S10_plectin domain-containing protein (VIT_02s0025g00310) in Vitis vinifera [F6HUN1]

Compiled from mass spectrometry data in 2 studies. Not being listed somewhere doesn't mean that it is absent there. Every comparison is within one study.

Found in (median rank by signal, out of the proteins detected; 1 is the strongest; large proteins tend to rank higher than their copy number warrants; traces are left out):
berry mesocarp: no. 790 of 1400 (1 study)
leaf petiole (Vitis vinifera with Grapevine red blotch virus): no. 2100 of 4000 (1 study)
leaf petiole: no. 2500 of 3900 (1 study)

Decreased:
berry mesocarp of Niagara Rosada grapevine; veraison vs pre-veraison: 1.5-fold (n=3)
berry mesocarp of Niagara Rosada grapevine; post-veraison vs pre-veraison: 2.9-fold (n=3)
berry mesocarp of Niagara Rosada grapevine; post-veraison vs veraison: 1.8-fold (n=3)